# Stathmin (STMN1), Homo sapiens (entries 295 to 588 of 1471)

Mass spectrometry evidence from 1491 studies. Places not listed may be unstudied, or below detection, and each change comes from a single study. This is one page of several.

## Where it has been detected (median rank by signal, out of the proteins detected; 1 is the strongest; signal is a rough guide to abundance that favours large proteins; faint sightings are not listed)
• LS180 cells  rank 440 of 11000 (1 study)
• microglia  rank 360 of 7200 (1 study)
• lentoid bodies  rank 390 of 8700 (1 study)
• iPSC-derived neural cells  rank 390 of 8300 (1 study)
• HUVEC-CS cells  rank 330 of 5900 (1 study)
• H1792 cells  rank 240 of 2900 (1 study)
• SW48 cells  rank 260 of 3400 (1 study)
• iPSC-derived microglia  rank 360 of 6500 (3 studies, 280 to 860)
• HEK293T cells  rank 320 of 5200 (47 studies, middle half 210 to 480)
• iPSC-derived cardiac cells  rank 370 of 6800 (1 study)
• gingival fibroblasts (Homo sapiens with Human alphaherpesvirus 1)  rank 320 of 5200 (1 study)
• MRC-5 cells  rank 310 of 4700 (2 studies, 140 to 480)
• SaOS-2 cells  rank 330 of 5400 (2 studies, 51 to 620)
• colon organoids  rank 260 of 3300 (3 studies, 200 to 1200)
• induced regulatory T cells  rank 270 of 3500 (1 study)
• AML blasts  rank 350 of 5800 (2 studies, 84 to 620)
• pancreatic cancer cells  rank 370 of 6300 (3 studies, 370 to 1100)
• oral squamous cell carcinoma  rank 310 of 4600 (1 study)
• HPNE cells  rank 240 of 2600 (2 studies, 130 to 350)
• white blood cells  rank 210 of 2100 (2 studies, 87 to 340)
• metastatic tumor  rank 210 of 2100 (1 study)
• activated CD4+ T cells  rank 280 of 3400 (1 study)
• menstrual blood-derived mesenchymal stem cells  rank 170 of 1300 (1 study)
• AsPC-1 cells  rank 300 of 4000 (3 studies, 100 to 700)
• A549 cells (Homo sapiens with Simian adenovirus Y25 with Severe acute respiratory syndrome coronavirus 2)  rank 380 of 6400 (1 study)
• A1847 cells  rank 320 of 4400 (1 study)
• CFPAC-1 cells  rank 230 of 2300 (1 study)
• MEL202 R625G-DEG cells  rank 440 of 7900 (1 study)
• TT cells  rank 440 of 8100 (1 study)
• 293T cells (Homo sapiens with Severe acute respiratory syndrome coronavirus 2)  rank 430 of 7600 (1 study)
• HCT-15 cells  rank 380 of 5900 (2 studies, 11 to 740)
• pancreatic neuroendocrine neoplasm  rank 410 of 7000 (1 study)
• ReN-derived astrocytes  rank 240 of 2300 (1 study)
• HEK293A cells  rank 330 of 4400 (1 study)
• K029A cells  rank 410 of 6600 (1 study)
• MCF7 and T47D cells  rank 430 of 7400 (1 study)
• HepG2 cells  rank 390 of 6000 (20 studies, middle half 350 to 850)
• 143B cells  rank 340 of 4500 (1 study)
• EGI-1 cells  rank 380 of 5800 (1 study)
• AGS cells  rank 370 of 5300 (3 studies, 220 to 420)
• cancer-associated fibroblasts  rank 420 of 6700 (2 studies, 350 to 480)
• Hep3B2.1-7 cells  rank 420 of 6600 (1 study)
• ovarian tumor  rank 440 of 7300 (3 studies, 330 to 1200)
• occipital cortex  rank 320 of 3800 (1 study)
• HT-29 cells  rank 440 of 7100 (6 studies, 170 to 1200)
• triple-negative breast cancer cells  rank 250 of 2300 (1 study)
• SK-MEL-239 cells  rank 360 of 4700 (1 study)
• SNU-387 cells  rank 420 of 6300 (2 studies, 96 to 740)
• skin fibroblasts  rank 330 of 3900 (8 studies, middle half 260 to 840)
• RH36 cells  rank 340 of 4300 (1 study)
• N/TERT keratinocytes  rank 360 of 4700 (1 study)
• bone marrow reticulocytes  rank 220 of 1700 (1 study)
• Huh7 cells (Homo sapiens with SARS coronavirus)  rank 430 of 6500 (1 study)
• neural retina  rank 150 of 810 (1 study)
• trigeminal ganglion  rank 260 of 2300 (1 study)
• umbilical cord blood  rank 260 of 2200 (1 study)
• pancreatic duct-like organoids  rank 400 of 5200 (2 studies, 340 to 460)
• 22Rv1 cells  rank 400 of 5100 (9 studies, middle half 250 to 470)
• SUM159PT cells  rank 420 of 5600 (6 studies, 180 to 1800)
• brainstem  rank 360 of 4000 (1 study)
• intrahepatic cholangiocarcinoma cell lines  rank 290 of 2700 (1 study)
• ERα-CALUX cells  rank 390 of 4700 (1 study)
• A431 cells  rank 450 of 6200 (4 studies, 380 to 590)
• CHLA-266 cells  rank 300 of 2700 (1 study)
• iPSC-derived cardiomyocytes  rank 390 of 4600 (8 studies, middle half 270 to 620)
• PNT1A cells  rank 420 of 5300 (1 study)
• frontal cortex  rank 340 of 3500 (6 studies, 97 to 580)
• Calu-3 cells (Homo sapiens with Severe acute respiratory syndrome coronavirus 2)  rank 500 of 7400 (3 studies, 310 to 680)
• substantia nigra  rank 330 of 3200 (4 studies, 150 to 690)
• RPMI-8226 cells  rank 410 of 4900 (3 studies, 110 to 460)
• colon cancer cells  rank 460 of 6100 (1 study)
• T47D cells  rank 400 of 4800 (7 studies, 180 to 2000)
• peripheral blood leukocytes  rank 380 of 4100 (1 study)
• Huh7 cells (Homo sapiens with Poliovirus)  rank 250 of 1800 (1 study)
• NB1 cells  rank 540 of 8300 (2 studies, 140 to 950)
• THP-1 cells (Homo sapiens with Semliki Forest virus)  rank 420 of 4900 (1 study)
• vertebra  rank 450 of 5700 (1 study)
• colon goblet cells  rank 490 of 6800 (1 study)
• HFF-1 cells  rank 410 of 4700 (4 studies, 280 to 800)
• HCT116 cells  rank 440 of 5400 (32 studies, middle half 230 to 540)
• tonsil  rank 430 of 5000 (1 study)
• CD8+ T cells  rank 310 of 2600 (3 studies, 290 to 800)
• Huh7 cells  rank 500 of 6500 (14 studies, middle half 260 to 570)
• CD4+ CAR-T cells  rank 440 of 5100 (1 study)
• T24 cells  rank 410 of 4400 (4 studies, 36 to 700)
• THP-1 macrophages  rank 430 of 4800 (9 studies, middle half 270 to 600)
• inner foreskin  rank 150 of 580 (1 study)
• transplanted colon organoids  rank 420 of 4700 (1 study)
• MCF7 cells  rank 420 of 4400 (32 studies, middle half 310 to 650)
• HFFF2 cells (Homo sapiens with Human betaherpesvirus 5)  rank 520 of 6800 (1 study)
• NB4 cells  rank 440 of 4900 (2 studies, 170 to 710)
• differentiated neurons  rank 360 of 3200 (1 study)
• testis  rank 400 of 3900 (2 studies, 360 to 440)
• PL45 cells  rank 320 of 2500 (1 study)
• A549 cells  rank 510 of 6200 (31 studies, middle half 330 to 1100)
• MRC-5 cells (Homo sapiens with Simian adenovirus Y25 with Severe acute respiratory syndrome coronavirus 2)  rank 500 of 5900 (1 study)
• DKFZ-BT66 cells  rank 490 of 5700 (1 study)
• SKOV3-IP1 cells  rank 520 of 6300 (1 study)
• podocytes  rank 340 of 2700 (2 studies, 320 to 350)
• gastric cancer cell lines  rank 570 of 7500 (1 study)
• OMM2.3 cells  rank 380 of 3300 (1 study)
• low-grade serous ovarian carcinoma cell lines  rank 490 of 5500 (1 study)
• RMG-1 cells  rank 330 of 2500 (1 study)
• meibomian gland carcinoma cells  rank 400 of 3800 (1 study)
• temporal lobe  rank 410 of 3800 (1 study)
• spleen  rank 380 of 3200 (1 study)
• MDA-MB-436 cells  rank 270 of 1600 (1 study)
• parietal cortex  rank 410 of 3700 (1 study)
• stem cell-derived cardiomyocyte aggregates  rank 420 of 4000 (1 study)
• tumor interstitial fluid  rank 320 of 2200 (1 study)
• ARPE-19 cells  rank 550 of 6600 (2 studies, 180 to 920)
• myotubes  rank 340 of 2500 (3 studies, 80 to 790)
• limbal epithelial stem cells  rank 430 of 4100 (1 study)
• metastatic pancreatic ductal adenocarcinoma tumor  rank 570 of 7000 (1 study)
• MCF10A cells  rank 400 of 3400 (11 studies, middle half 290 to 890)
• NCI-H2030 cells  rank 520 of 5600 (2 studies, 250 to 780)
• C1R cells  rank 330 of 2200 (1 study)
• HFE145 cells  rank 340 of 2400 (1 study)
• colorectal cancer organoids  rank 550 of 6200 (3 studies, 510 to 730)
• head and neck squamous cell carcinoma tumor  rank 670 of 9200 (1 study)
• ChiPS4 cells  rank 430 of 3900 (1 study)
• A549-ACE2 cells (Homo sapiens with Severe acute respiratory syndrome-related coronavirus)  rank 530 of 5700 (1 study)
• pericytes (Homo sapiens with Human immunodeficiency virus 1 with Severe acute respiratory syndrome coronavirus 2)  rank 560 of 6500 (1 study)
• Expi293F cells  rank 410 of 3400 (1 study)
• neutrophils  rank 380 of 2900 (5 studies, 43 to 870)
• C-28/I2 cells  rank 440 of 3800 (1 study)
• bone marrow mesenchymal progenitor cells  rank 420 of 3500 (1 study)
• HEL cells  rank 520 of 5500 (1 study)
• WM239A cells  rank 600 of 7200 (1 study)
• SCC61 cells  rank 410 of 3300 (1 study)
• bronchial epithelial cells  rank 430 of 3600 (2 studies, 330 to 520)
• bone marrow mesenchymal stem cells  rank 450 of 4000 (3 studies, 420 to 980)
• UM-UC-3 cells  rank 460 of 4100 (2 studies, 120 to 790)
• breast cell lines  rank 350 of 2300 (1 study)
• 786-O cells  rank 310 of 1900 (2 studies, 280 to 340)
• blood neutrophils  rank 420 of 3500 (10 studies, middle half 290 to 890)
• hCMEC/D3 cells  rank 530 of 5500 (2 studies, 310 to 750)
• embryonic stem cells  rank 610 of 7100 (6 studies, 49 to 900)
• outer foreskin  rank 180 of 600 (1 study)
• H1688 cells  rank 340 of 2200 (1 study)
• bronchial epithelial cells (Homo sapiens with Severe acute respiratory syndrome coronavirus 2)  rank 530 of 5400 (1 study)
• brain parenchyma  rank 170 of 570 (1 study)
• HFFF2 cells  rank 600 of 6700 (1 study)
• ECRF24 cells  rank 420 of 3300 (1 study)
• CD4+ T cells  rank 530 of 5200 (4 studies, 57 to 920)
• duodenum  rank 270 of 1300 (2 studies, 170 to 370)
• PEO1 cells  rank 580 of 6300 (1 study)
• bronchial epithelial cells (Homo sapiens with Severe acute respiratory syndrome-related coronavirus)  rank 550 of 5400 (1 study)
• cultured adipocytes  rank 580 of 6000 (1 study)
• Hs68 cells  rank 260 of 1200 (1 study)
• epithelial cells  rank 400 of 2900 (1 study)
• THP-1 cells (Homo sapiens with Mycobacterium marinum)  rank 420 of 3100 (1 study)
• regulatory T cells  rank 420 of 3100 (1 study)
• pericytes (Homo sapiens with Severe acute respiratory syndrome coronavirus 2)  rank 620 of 6500 (1 study)
• melanoma  rank 660 of 7300 (3 studies, 540 to 860)
• BxPC-3 cells  rank 440 of 3300 (3 studies, 340 to 450)
• HT-1080 cells  rank 540 of 5000 (5 studies, 160 to 680)
• bone marrow leukemic blasts  rank 360 of 2200 (1 study)
• choroid plexus organoids  rank 610 of 6300 (1 study)
• LS174T cells  rank 530 of 4700 (2 studies, 470 to 590)
• Huh7 cells (Homo sapiens with Zika virus)  rank 330 of 1800 (1 study)
• testicular peritubular cells  rank 390 of 2600 (2 studies, 360 to 420)
• KKU-100 cells  rank 88 of 130 (1 study)
• LM2 cells  rank 680 of 7400 (1 study)
• kidney organoids  rank 490 of 3800 (2 studies, 29 to 960)
• glioblastoma cells  rank 480 of 3600 (7 studies, 44 to 2900)
• motor cortex  rank 440 of 3000 (1 study)
• myoblasts  rank 420 of 2700 (2 studies, 100 to 720)
• BT-20 cells  rank 720 of 8100 (1 study)
• pancreatic cancer cell lines  rank 480 of 3500 (1 study)
• esophageal epithelium  rank 400 of 2500 (1 study)
• H460 cells  rank 560 of 4800 (2 studies, 31 to 1100)
• epidermis of skin equivalent  rank 490 of 3700 (1 study)
• SiHa cells (Homo sapiens with Human papillomavirus type 16)  rank 510 of 3900 (1 study)
• OECM-1 cells  rank 660 of 6700 (1 study)
• ACH-3P cells  rank 420 of 2600 (1 study)
• 293T cells  rank 600 of 5400 (2 studies, 420 to 780)
• lymphoblastoid cells  rank 490 of 3600 (2 studies, 460 to 530)
• PC-3 cells  rank 660 of 6400 (9 studies, middle half 430 to 910)
• dermal fibroblasts  rank 600 of 5300 (10 studies, middle half 380 to 890)
• DLD-1 cells  rank 540 of 4200 (8 studies, middle half 410 to 690)
• OV231 cells  rank 700 of 7200 (1 study)
• SK-BR-3 cells  rank 620 of 5600 (3 studies, 110 to 2600)
• follicular fluid  rank 260 of 980 (1 study)
• MSTO-211H spheroids  rank 160 of 360 (1 study)
• glioma stem cells  rank 710 of 7000 (3 studies, 79 to 990)
• nasal epithelium ALI culture  rank 560 of 4300 (1 study)
• bladder cancer cell lines  rank 600 of 4900 (1 study)
• Huh7 cells (Homo sapiens with Severe acute respiratory syndrome coronavirus 2)  rank 660 of 5900 (2 studies, 580 to 740)
• prefrontal cortex  rank 350 of 1600 (3 studies, 93 to 500)
• Caki-1 cells  rank 400 of 2200 (3 studies, 220 to 650)
• A549 cells (Homo sapiens with Severe acute respiratory syndrome coronavirus 2)  rank 550 of 4100 (4 studies, 400 to 1300)
• iPS cells  rank 510 of 3400 (5 studies, 190 to 710)
• retina  rank 570 of 4100 (2 studies, 130 to 1000)
• iPSC-derived astrocytes  rank 740 of 6800 (3 studies, 120 to 1600)
• Calu-3 cells  rank 770 of 7400 (2 studies, 290 to 1300)
• BT-474 cells  rank 690 of 5800 (4 studies, 120 to 1900)
• premotor cortex  rank 550 of 3700 (1 study)
• HFF-1 cells (Homo sapiens with Human betaherpesvirus 5)  rank 640 of 5100 (1 study)
• bronchoalveolar lavage fluid (Homo sapiens with Severe acute respiratory syndrome coronavirus 2)  rank 240 of 720 (1 study)
• chronic lymphocytic leukemia cells  rank 560 of 3800 (3 studies, 250 to 1700)
• WM989-A6-G3 cells  rank 150 of 280 (1 study)
• nasal epithelium ALI culture (Homo sapiens with Severe acute respiratory syndrome coronavirus 2)  rank 600 of 4300 (1 study)
• Huh7 cells (Homo sapiens with MERS coronavirus)  rank 760 of 6900 (1 study)
• breast tumor  rank 560 of 3700 (8 studies, middle half 440 to 940)
• ovary  rank 550 of 3600 (2 studies, 300 to 800)
• fibroblasts (Homo sapiens with human cytomegalovirus)  rank 750 of 6600 (1 study)
• imBMEP-A cells  rank 550 of 3500 (1 study)
• HPDE cells  rank 470 of 2500 (1 study)
• trophectoderm stem cells  rank 510 of 3000 (1 study)
• SK-MEL-28 cells  rank 780 of 7000 (2 studies, 580 to 980)
• Hs 766T cells  rank 490 of 2700 (1 study)
• THP-1 macrophages (Homo sapiens with Vaccinia virus)  rank 800 of 7200 (1 study)
• SUIT-2 cells  rank 470 of 2500 (1 study)
• stem cell-derived cerebral organoids  rank 700 of 5600 (1 study)
• alveolar type 2 epithelial cells  rank 480 of 2600 (1 study)
• fibroblasts  rank 720 of 5700 (6 studies, 240 to 1300)
• SNU-475 cells  rank 300 of 1000 (1 study)
• KM12 cells  rank 710 of 5500 (2 studies, 650 to 760)
• astrocytes (Homo sapiens with Severe acute respiratory syndrome coronavirus 2)  rank 710 of 5600 (1 study)
• Huh7 cells (Homo sapiens with Dengue virus)  rank 410 of 1800 (1 study)
• HFF-1 cells (Homo sapiens with Monkeypox virus)  rank 530 of 3000 (1 study)
• olfactory bulb  rank 530 of 3000 (2 studies, 490 to 570)
• 92-1 cells  rank 520 of 2900 (1 study)
• UPMD2 cells  rank 540 of 3200 (1 study)
• endothelial cells  rank 500 of 2700 (2 studies, 300 to 710)
• C-33 A cells  rank 360 of 1400 (1 study)
• gingival crevicular fluid (Homo sapiens with microbial community)  rank 490 of 2500 (1 study)
• tumor pericytes  rank 740 of 5600 (1 study)
• leukocytes  rank 290 of 880 (1 study)
• A549 cells (Homo sapiens with Influenza A virus)  rank 840 of 7100 (4 studies, 340 to 2200)
• HEK293T cells (Homo sapiens with Severe acute respiratory syndrome coronavirus 2)  rank 720 of 5200 (1 study)
• breast  rank 760 of 5900 (3 studies, 660 to 1900)
• A673 cells  rank 770 of 5900 (2 studies, 500 to 1000)
• liver metastasis  rank 840 of 7000 (1 study)
• endometrial stromal cells  rank 360 of 1300 (1 study)
• NCI-H1650 cells  rank 580 of 3300 (1 study)
• A549-ACE2 cells  rank 760 of 5700 (3 studies, 510 to 880)
• LM3 cells  rank 740 of 5300 (1 study)
• ACHN cells  rank 600 of 3400 (1 study)
• sensorimotor cortex  rank 590 of 3200 (1 study)
• RCC4 cells  rank 830 of 6300 (1 study)
• osteoblasts  rank 880 of 7100 (1 study)
• PSN1 cells  rank 990 of 8900 (1 study)
• Caco-2 cells (Homo sapiens with Severe acute respiratory syndrome coronavirus 2)  rank 750 of 5100 (4 studies, 650 to 890)
• skin tumor  rank 850 of 6500 (1 study)
• JSQ-3 cells  rank 600 of 3300 (1 study)
• adipose-derived stem cells  rank 590 of 3100 (1 study)
• MelJuSo cells  rank 760 of 5000 (2 studies, 200 to 1300)
• SF188 cells  rank 560 of 2800 (1 study)
• middle temporal gyrus  rank 620 of 3200 (1 study)
• ascending colon  rank 510 of 2300 (1 study)
• HFFF-TERT fibroblasts (Homo sapiens with Vaccinia virus)  rank 900 of 6900 (2 studies, 520 to 1300)
• pelvis bone marrow  rank 800 of 5500 (1 study)
• HFFF-TERT fibroblasts  rank 900 of 6900 (2 studies, 510 to 1300)
• ovarian carcinoma  rank 720 of 4400 (1 study)
• UMRC-2 cells  rank 540 of 2400 (1 study)
• fibroblasts (Homo sapiens with Murine respirovirus)  rank 940 of 7300 (1 study)
• endometrium  rank 700 of 4000 (1 study)
• SK-HEP-1 cells  rank 670 of 3600 (1 study)
• A431/CCKBR cells  rank 660 of 3500 (1 study)
• 2102Ep cells  rank 630 of 3200 (1 study)
• LN-229 cells  rank 500 of 2000 (2 studies, 480 to 520)
• NCI-H838 cells  rank 630 of 3100 (1 study)
• hepatic progenitor cells  rank 660 of 3400 (1 study)
• HBEC3-KT cells  rank 770 of 4600 (1 study)
• glioblastoma primary cells  rank 640 of 3200 (1 study)
• thrombus  rank 550 of 2300 (1 study)
• pelvis  rank 840 of 5400 (1 study)
• A549-ACE2 cells (Homo sapiens with Severe acute respiratory syndrome coronavirus 2)  rank 860 of 5700 (3 studies, 410 to 900)
• myoblasts (Homo sapiens with Zika virus)  rank 660 of 3300 (1 study)
• WM-266-4 cells  rank 570 of 2500 (1 study)
• colorectal tumor  rank 730 of 4000 (5 studies, 330 to 1600)
• glioblastoma stem cells  rank 680 of 3400 (1 study)
• internal thoracic artery endothelial cells  rank 650 of 3000 (1 study)
• pleura  rank 880 of 5500 (1 study)
• WPMY-1 cells  rank 660 of 3100 (1 study)
• proximal tubular epithelial cells  rank 950 of 6400 (1 study)
• coronary artery endothelial cells  rank 670 of 3100 (3 studies, 340 to 680)
• pericytes  rank 970 of 6500 (1 study)
• TIG-3 cells  rank 990 of 6700 (1 study)
• Purkinje cells  rank 700 of 3400 (1 study)
• kidney tubular epithelial cells  rank 1200 of 9200 (1 study)
• iPSC-derived skeletal muscle cells  rank 420 of 1200 (1 study)
• SQ20B cells  rank 690 of 3200 (1 study)
• peripheral blood leukemia cells  rank 920 of 5600 (3 studies, 860 to 930)
• CuFi-5 cells  rank 750 of 3700 (1 study)
• 3D intestinal model  rank 410 of 1100 (1 study)
• HaCaT cells  rank 580 of 2200 (10 studies, middle half 450 to 690)
• foreskin fibroblasts  rank 680 of 3000 (3 studies, 190 to 840)
• skin mast cells  rank 670 of 2900 (1 study)
• bronchoalveolar lavage fluid  rank 550 of 2000 (3 studies, 360 to 2200)
• kidney cortex  rank 750 of 3600 (2 studies, 63 to 1400)
• hepatocyte-like cells  rank 720 of 3300 (1 study)